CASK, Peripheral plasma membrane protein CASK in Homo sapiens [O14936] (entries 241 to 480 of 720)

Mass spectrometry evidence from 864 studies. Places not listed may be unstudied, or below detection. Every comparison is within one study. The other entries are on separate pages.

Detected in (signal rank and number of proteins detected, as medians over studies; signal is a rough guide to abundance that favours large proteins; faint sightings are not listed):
• nasal epithelium ALI culture	#1800 of 4300 (1 study)
• Mast97 cells	#2500 of 8700 (1 study)
• SKOV3-IP1 cells	#2200 of 6300 (1 study)
• air-liquid interface bronchial epithelial cultures (Homo sapiens with Rhinovirus C)	#1200 of 1900 (1 study)
• MDA-MB-468 cells	#2100 of 5600 (5 studies, 590 to 3900)
• hepatocyte spheroids	#1600 of 3100 (2 studies, 1500 to 1600)
• NT2-D1 cells	#1900 of 4800 (1 study)
• prostate cancer organoids	#2400 of 7100 (1 study)
• myoblasts	#1600 of 3400 (1 study)
• HPAF-II cells	#1700 of 3800 (2 studies, 1500 to 1900)
• jejunal mucosa	#2300 of 6400 (1 study)
• occipital cortex	#1700 of 3800 (1 study)
• HSMM-C3 cells	#1800 of 4100 (1 study)
• kidney organoids	#1800 of 3800 (2 studies, 1100 to 2400)
• WaGa cells (Homo sapiens with Merkel cell polyomavirus)	#1800 of 4200 (1 study)
• BxPC-3 cells	#1600 of 3400 (2 studies)
• Huh-7 Lunet cells	#1500 of 2700 (1 study)
• HepG2 cells	#2300 of 6400 (18 studies, middle half 1900 to 3000)
• neurons	#2200 of 5800 (1 study)
• colorectal tumor	#1800 of 4000 (5 studies, 1300 to 3400)
• amygdala	#1200 of 1700 (1 study)
• DLD-1 cells	#1800 of 4200 (8 studies, middle half 1700 to 2200)
• HFE145 cells	#1400 of 2400 (1 study)
• 22Rv1 cells	#2100 of 5600 (6 studies, 1200 to 2800)
• PEO1 cells	#2300 of 6300 (1 study)
• OVSAHO cells	#2000 of 5000 (1 study)
• COR-L24 cells	#2700 of 8500 (1 study)
• MCF10A cells	#2400 of 6800 (6 studies, 1100 to 3300)
• colon goblet cells	#2400 of 6800 (1 study)
• NCI-H1568 cells	#2400 of 7200 (1 study)
• melanoma	#2500 of 7300 (3 studies, 2400 to 3500)
• SiHa cells (Homo sapiens with Human papillomavirus type 16)	#1800 of 3900 (1 study)
• pericytes	#2300 of 6500 (1 study)
• myoblasts (Homo sapiens with Zika virus)	#1700 of 3300 (1 study)
• iPSC-derived podocytes	#1700 of 3400 (1 study)
• middle temporal gyrus	#1700 of 3200 (1 study)
• meibomian gland carcinoma cells	#1800 of 3800 (1 study)
• pheochromocytoma cells	#1800 of 3600 (1 study)
• HFF-1 cells (Homo sapiens with Monkeypox virus)	#1600 of 3000 (1 study)
• SH-SY5Y cells	#2600 of 7500 (11 studies, middle half 2300 to 3500)
• hepatic stellate cells	#2400 of 6400 (1 study)
• bile duct	#2000 of 4600 (1 study)
• A549 cells (Homo sapiens with Influenza A virus)	#2500 of 7100 (4 studies, 1300 to 2900)
• skin organoid epidermis	#2500 of 7100 (1 study)
• double-positive cells	#2300 of 5800 (1 study)
• U-87 MG cells	#2200 of 5500 (2 studies, 1600 to 2800)
• honeycomb cyst airway	#1800 of 3500 (1 study)
• osteosarcoma cells	#2500 of 7100 (1 study)
• myotubes	#2100 of 4800 (1 study)
• AGS cells	#2400 of 6400 (2 studies, 1500 to 3300)
• HAP1 cells	#2500 of 7000 (12 studies, middle half 1700 to 3200)
• neural stem cells	#2800 of 8400 (2 studies, 1300 to 4200)
• HT-1080 cells	#2800 of 8200 (1 study)
• temporal lobe	#1900 of 3800 (1 study)
• CFPAC-1 cells	#1500 of 2300 (1 study)
• IGROV1 cells	#2200 of 5200 (1 study)
• liver spheroids	#2400 of 5900 (1 study)
• HFF-1 cells	#2100 of 4700 (4 studies, 1900 to 2800)
• fibroblastic foci	#1600 of 2700 (1 study)
• mitral valve	#1700 of 3000 (1 study)
• SK-N-BE(2) cells	#2500 of 6600 (2 studies, 1900 to 3100)
• glioblastoma primary cells	#1700 of 3200 (1 study)
• HMC3 cells	#2800 of 8100 (2 studies)
• Panc 10.05 cells	#2300 of 5500 (1 study)
• LX-2 cells	#2600 of 7300 (2 studies, 2600 to 2700)
• skin	#1900 of 3700 (7 studies, 1100 to 2200)
• iPSC-derived midbrain progenitor cells	#2500 of 6700 (1 study)
• Flp-In 293 cells	#2700 of 7700 (1 study)
• MKN45 cells	#1500 of 2400 (1 study)
• dentate gyrus	#2200 of 4900 (1 study)
• hepatocytes	#2000 of 4300 (6 studies, 1700 to 2900)
• parietal cortex	#1900 of 3700 (1 study)
• lung adenocarcinoma cells	#2600 of 7100 (2 studies, 1800 to 3500)
• lung tumor	#2400 of 5700 (4 studies, 1600 to 4300)
• KGN cells	#2100 of 4600 (2 studies, 1700 to 2600)
• U2OS cells	#2600 of 6600 (13 studies, middle half 1800 to 2900)
• thoracic aorta	#2600 of 6800 (1 study)
• mesenchymal stem cells	#2600 of 6900 (2 studies, 2400 to 2800)
• pericytes (Homo sapiens with Human immunodeficiency virus 1 with Severe acute respiratory syndrome coronavirus 2)	#2500 of 6500 (1 study)
• trophoblast stem cells	#2300 of 5200 (2 studies, 1900 to 2600)
• TIG-3 cells	#2600 of 6700 (1 study)
• VCaP cells	#2500 of 6300 (2 studies, 2400 to 2600)
• MDA-MB-415 cells	#2000 of 4000 (1 study)
• lung	#2300 of 5300 (6 studies, 570 to 2700)
• aortic valve	#2000 of 3800 (1 study)
• neural progenitor cells	#2600 of 6500 (4 studies, 1100 to 2800)
• foreskin fibroblasts	#2700 of 7200 (1 study)
• SW1990 cells	#2700 of 7000 (1 study)
• low-grade serous ovarian cancer cells	#1800 of 3400 (1 study)
• K029A cells	#2600 of 6600 (1 study)
• luminal progenitor cells	#2400 of 5800 (1 study)
• giant cell tumor of bone cells	#2700 of 7000 (1 study)
• A549 cells	#2600 of 6500 (23 studies, middle half 2100 to 3000)
• telencephalic organoids	#2500 of 5900 (1 study)
• ERα-CALUX cells	#2200 of 4700 (1 study)
• LNCaP cells	#2500 of 6100 (6 studies, 780 to 3500)
• HFF cells infected with parasites (Toxoplasma gondii with Homo sapiens)	#2000 of 4000 (1 study)
• premotor cortex	#2000 of 3700 (1 study)
• HFFF-TERT fibroblasts (Homo sapiens with Human betaherpesvirus 5)	#2700 of 7000 (2 studies, 1700 to 3700)
• RPTEC/TERT1 cells	#1900 of 3300 (2 studies, 1800 to 1900)
• jejunal enteroids	#2600 of 6700 (1 study)
• sensorimotor cortex	#1800 of 3200 (1 study)
• pericytes (Homo sapiens with Severe acute respiratory syndrome coronavirus 2)	#2600 of 6500 (1 study)
• HD-MB03 cells	#2100 of 4300 (2 studies, 1600 to 2700)
• HLE-B3 cells	#2200 of 4600 (1 study)
• SU-DIPGXIII cells	#1700 of 2600 (1 study)
• HCT116 cells	#2600 of 6500 (20 studies, middle half 2200 to 3200)
• fibroblasts (Homo sapiens with Human betaherpesvirus 5)	#2700 of 6900 (1 study)
• exocrine pancreas parenchyma	#1600 of 2500 (1 study)
• meninges	#1800 of 3100 (1 study)
• pleura	#2500 of 5500 (1 study)
• transplanted colon organoids	#2300 of 4700 (1 study)
• subcutaneous adipose tissue	#2100 of 3900 (1 study)
• HepAD38 cells	#2200 of 4400 (1 study)
• HEK293A cells	#2200 of 4400 (1 study)
• SW48 cells	#1900 of 3400 (1 study)
• A2780 cells	#2900 of 7300 (3 studies, 2200 to 3900)
• HEK293T cells	#2600 of 6300 (28 studies, middle half 2200 to 3100)
• HFF-1 cells (Homo sapiens with Human betaherpesvirus 5)	#2400 of 5100 (1 study)
• A549 cells (Homo sapiens with Influenza B virus)	#2400 of 5300 (1 study)
• OCI-Ly1 cells	#3000 of 7900 (1 study)
• adipocytes	#2000 of 3700 (2 studies, 2000 to 2100)
• cancer cell lines	#2800 of 6900 (2 studies, 2400 to 3200)
• fibroblasts	#2800 of 7000 (4 studies, 2700 to 3400)
• SCC61 cells	#1900 of 3300 (1 study)
• coronary artery smooth muscle cells	#2000 of 3600 (2 studies, 1800 to 2300)
• stem cell-derived cardiomyocyte aggregates	#2100 of 4000 (1 study)
• MIA PaCa-2 cells	#2800 of 6800 (5 studies, 1400 to 4300)
• heart	#1800 of 2800 (1 study)
• hepatic progenitor cells	#2000 of 3400 (1 study)
• brainstem organoids	#1900 of 3000 (1 study)
• Hs 578T cells	#2600 of 5600 (2 studies, 2100 to 3100)
• teratoma	#2000 of 3400 (1 study)
• thyroid gland	#2200 of 4100 (2 studies, 1700 to 2700)
• OECM-1 cells	#2800 of 6700 (1 study)
• T24 cells	#3000 of 7700 (2 studies, 2200 to 3900)
• AsPC-1 cells	#2800 of 6700 (1 study)
• stratum corneum	#2100 of 3500 (1 study)
• bladder cancer cell lines	#2400 of 4900 (1 study)
• NCI-H929 cells	#3200 of 8500 (1 study)
• SF188 cells	#1800 of 2800 (1 study)
• temporal artery	#2300 of 4200 (1 study)
• dermal microvascular endothelial cells	#2900 of 6700 (2 studies, 2300 to 3400)
• primary hepatocytes	#2600 of 5400 (2 studies, 2500 to 2600)
• A549 cells (Homo sapiens with Human adenovirus C serotype 5)	#2600 of 5600 (1 study)
• DU145 cells	#2800 of 6200 (2 studies, 2600 to 3000)
• OV81.2 cells	#3000 of 7200 (1 study)
• U251 cells	#2900 of 6600 (2 studies, 1900 to 3900)
• limbal epithelial stem cells	#2300 of 4100 (1 study)
• KURAMOCHI cells	#2500 of 5100 (1 study)
• Ewing sarcoma xenograft tumors (Homo sapiens with Mus musculus)	#2600 of 5600 (1 study)
• mammary epithelial and breast cancer cell lines	#2300 of 4300 (1 study)
• SNU-387 cells	#2800 of 6300 (2 studies, 2700 to 3000)
• SW480 and SW620 cells	#2200 of 3700 (1 study)
• colon cancer cells	#2800 of 6100 (1 study)
• cardiac organoids	#2600 of 5100 (2 studies)
• AML cells	#2900 of 6600 (1 study)
• HT-29 cells	#3300 of 8300 (4 studies, 2400 to 4000)
• endometrium	#2300 of 4000 (1 study)
• PC-3 cells	#3000 of 6900 (7 studies, 1000 to 4000)
• HPNE cells	#2500 of 4900 (1 study)
• A549 cells (Homo sapiens with Severe acute respiratory syndrome coronavirus 2)	#2400 of 4500 (3 studies, 1900 to 3000)
• gingival fibroblasts (Homo sapiens with Human alphaherpesvirus 1)	#2600 of 5200 (1 study)
• A673 cells	#2800 of 5900 (2 studies, 1900 to 3700)
• MKL-1 cells (Homo sapiens with Merkel cell polyomavirus)	#2300 of 3900 (1 study)
• OV231 cells	#3100 of 7200 (1 study)
• left ventricle	#3000 of 6700 (2 studies, 2400 to 3600)
• QBI-293 cells	#3100 of 7000 (1 study)
• AC16 cells	#2900 of 6500 (2 studies, 2100 to 3800)
• OVCAR-3 cells	#3400 of 8700 (2 studies, 3300 to 3500)
• NALM-6 cells	#3300 of 8100 (1 study)
• HCC1937 cells	#2400 of 4100 (1 study)
• MEL202 R625G-DEG cells	#3300 of 7900 (1 study)
• anterior lens capsule	#2700 of 5500 (1 study)
• skin fibroblasts	#2400 of 4300 (6 studies, 1400 to 5000)
• NBL-S cells	#2300 of 3900 (1 study)
• bone marrow mesenchymal progenitor cells	#2200 of 3500 (1 study)
• Tig120 fibroblasts	#2200 of 3500 (1 study)
• EA.hy926 cells	#3300 of 7900 (2 studies, 3200 to 3400)
• blastocyst	#2900 of 5800 (1 study)
• hTERT RPE-1 cells	#3200 of 7100 (3 studies, 2500 to 4200)
• osteoblasts	#3200 of 7100 (1 study)
• fibroblasts (Homo sapiens with Murine respirovirus)	#3200 of 7300 (1 study)
• JSQ-3 cells	#2200 of 3300 (1 study)
• CaOV3 cells	#2700 of 5000 (1 study)
• Merkel cell carcinoma xenograft tumor (Homo sapiens with Mus musculus)	#3900 of 11000 (1 study)
• HFFF2 cells (Homo sapiens with Human betaherpesvirus 5)	#3100 of 6800 (1 study)
• OVCAR-8 cells	#3100 of 6600 (1 study)
• A375 cells	#3000 of 6200 (9 studies, middle half 2800 to 3800)
• NCI-H292 cells	#3000 of 6000 (1 study)
• brown adipocytes	#2100 of 3100 (1 study)
• LUHMES cells	#2700 of 4700 (2 studies, 2200 to 3100)
• germinal vesicle oocytes	#3000 of 6000 (1 study)
• adipose-derived stem cells	#2200 of 3100 (1 study)
• DKFZ-BT66 cells	#2900 of 5700 (1 study)
• HFFF-TERT fibroblasts	#3200 of 6900 (2 studies, 2500 to 3900)
• umbilical vein endothelial cells	#2500 of 4100 (2 studies, 1000 to 4000)
• WM239A cells	#3300 of 7200 (1 study)
• IMR-32 cells	#2200 of 3200 (1 study)
• occipital artery	#2500 of 4200 (1 study)
• H441 cells	#3400 of 7600 (3 studies, 2100 to 3600)
• RPE1 cells	#2800 of 5100 (2 studies, 2700 to 2900)
• N/TERT keratinocytes	#2700 of 4700 (1 study)
• iPSC-derived endothelial cells	#3300 of 6700 (1 study)
• A549-ACE2 cells (Homo sapiens with Severe acute respiratory syndrome coronavirus 2)	#3000 of 5700 (3 studies, 1900 to 3800)
• femoral artery	#2400 of 3600 (1 study)
• pancreatic cancer cell lines	#2400 of 3500 (1 study)
• OPM-2 cells	#3600 of 8100 (1 study)
• A549-ACE2 cells	#2900 of 5100 (3 studies, 1900 to 3000)
• mammary xenograft tumor (Homo sapiens with Mus musculus)	#3600 of 8100 (1 study)
• trophectoderm-like cells	#3800 of 8600 (1 study)
• HUVEC	#3500 of 7300 (4 studies, 2900 to 4200)
• bone marrow mesenchymal stem cells	#3400 of 7100 (1 study)
• HK-2 cells (Homo sapiens with Severe acute respiratory syndrome coronavirus 2)	#2700 of 4300 (1 study)
• right atrium	#3000 of 5200 (1 study)
• interventricular septum	#3000 of 5400 (1 study)
• pluripotent stem cells	#3100 of 5600 (1 study)
• HBEC3-KT cells	#2800 of 4600 (1 study)
• bone marrow stromal stem cells	#2500 of 3700 (1 study)
• EBC-1 cells	#3500 of 7100 (1 study)
• JJN-3 cells	#3900 of 8400 (1 study)
• Panc-1 cells	#3500 of 6800 (4 studies, 2300 to 4900)
• urinary bladder	#2800 of 4600 (1 study)
• RKO cells	#3500 of 7000 (3 studies, 3500 to 4600)
• cultured cancer cells	#3900 of 8300 (1 study)
• iPSC-derived cardiomyocyte differentiation culture	#2800 of 4400 (1 study)
• IMR-90 cells	#3700 of 7500 (1 study)
• BE(2)-C cells	#3800 of 7400 (1 study)
• K562 cells	#3900 of 7900 (4 studies, 3000 to 4800)
• blood outgrowth endothelial cells	#4100 of 8300 (1 study)
• ES-2 cells	#3100 of 4800 (1 study)
• CD4+ T cells	#4000 of 7700 (1 study)
• Huh7 xenograft tumor (Homo sapiens with Mus musculus)	#3000 of 4400 (1 study)
• fibroblasts (Homo sapiens with human cytomegalovirus)	#3700 of 6600 (1 study)
• H9 embryonic stem cells	#3100 of 4600 (1 study)
• BT40 cells	#3100 of 4600 (1 study)
• MD55A3 cells	#4100 of 7700 (1 study)
• Jurkat cells	#3800 of 6800 (3 studies, 2900 to 4300)
• LM3 cells	#3400 of 5300 (1 study)
• liver endothelial cells	#4300 of 8400 (1 study)